PC 26:1_18:1

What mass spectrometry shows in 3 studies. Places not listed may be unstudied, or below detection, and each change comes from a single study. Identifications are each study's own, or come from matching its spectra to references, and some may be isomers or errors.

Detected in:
  skeletal muscle (Danio rerio) | 1 study
  MIA PaCa-2 cells (Homo sapiens) | 1 study
  RCC4 cells (Homo sapiens) | 1 study